== Chlorocebus sabaeus UBE4A (Ubiquitination factor E4A) ==

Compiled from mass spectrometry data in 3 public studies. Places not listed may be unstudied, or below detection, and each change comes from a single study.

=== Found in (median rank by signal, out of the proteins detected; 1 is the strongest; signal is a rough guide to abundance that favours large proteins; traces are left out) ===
Vero E6 cells (Chlorocebus sabaeus with Severe acute respiratory syndrome coronavirus 2)	rank 2500 of 6100 (1 study)
Vero E6 cells	rank 2400 of 5100 (2 studies, 2200 to 2600)
COS-7 cells	rank 5400 of 7900 (1 study)